Sptlc1, Serine palmitoyltransferase 1 in Rattus norvegicus

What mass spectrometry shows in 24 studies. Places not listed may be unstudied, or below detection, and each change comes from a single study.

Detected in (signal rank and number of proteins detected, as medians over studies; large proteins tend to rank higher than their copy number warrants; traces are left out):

- cultured neuronal cells; rank 2000 of 6300 (1 study)
- glomerulus; rank 2000 of 6200 (1 study)
- PC12 cells; rank 1600 of 3600 (1 study)
- kidney tubules; rank 2100 of 5900 (1 study)
- R28 cells; rank 1900 of 4200 (1 study)
- cardiomyocytes; rank 2300 of 5500 (1 study)
- NR8383 cells; rank 2600 of 6000 (1 study)
- INS-1 832/13 cells; rank 2100 of 3200 (1 study)
- neurointermediate lobe of pituitary; rank 3400 of 7300 (2 studies, 2900 to 4000)
- atrial cardiomyocytes; rank 2700 of 4400 (1 study)
- INS-1E cells; rank 4100 of 10000 (1 study)
- bone marrow mesenchymal stromal cells; rank 3700 of 7300 (1 study)
- spinal cord; rank 3400 of 5500 (2 studies, 3200 to 3700)
- kidney; rank 4100 of 7600 (2 studies, 3000 to 5200)
- trigeminal ganglion; rank 3400 of 4800 (1 study)
- hippocampus; rank 4900 of 8500 (2 studies, 4600 to 5100)
- heart primordium; rank 4500 of 7200 (1 study)
- heart; rank 4400 of 6700 (1 study)
- primitive heart tube; rank 4800 of 7100 (1 study)

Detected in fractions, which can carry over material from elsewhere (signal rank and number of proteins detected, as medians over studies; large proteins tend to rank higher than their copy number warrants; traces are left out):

- L6 myoblasts, membranes; rank 720 of 6200 (1 study)
- INS-1E cells, membranes; rank 2100 of 9300 (1 study)

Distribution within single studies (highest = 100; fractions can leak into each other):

- fractions of INS-1E cells: membranes 100, whole 36, nucleus 20

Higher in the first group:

- angiotumoroid (tumor cells plus microvascular fragments) vs tumor cell spheroid [angiotumoroids of primary rat breast tumor cells co-cultured with adipose-derived microvascular fragments in low-attachment culture vs spheroids of primary rat breast tumor cells grown in low-attachment culture]: 1.7x (n=4)
- angiotumoroid (tumor cells plus microvascular fragments) vs microvascular fragment spheroid [angiotumoroids of primary rat breast tumor cells co-cultured with adipose-derived microvascular fragments in low-attachment culture vs spheroids of rat adipose-derived microvascular fragments grown in low-attachment culture]: 1.7x (n=4)

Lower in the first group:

- thapsigargin 200 nM (16 h) vs untreated [rat INS-1E insulinoma cells]: 2x (n=2)
- thapsigargin 200 nM (24 h) vs untreated [rat INS-1E insulinoma cells]: 2.2x (n=2)
- 3 days of differentiation vs undifferentiated myoblasts [membrane-enriched fraction of rat L6 myoblast cell line differentiated into myotubes]: 1.6x (n=3)
- 7-day myotubes vs undifferentiated myoblasts [membrane-enriched fraction of rat L6 myoblast cell line differentiated into myotubes]: 2.2x (n=3)

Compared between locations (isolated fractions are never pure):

- membrane fraction vs total lysate [Rattus norvegicus INS-1E cells]: 2.2x higher (n=3)
- nucleus vs total lysate [Rattus norvegicus INS-1E cells]: 1.8x lower (n=3)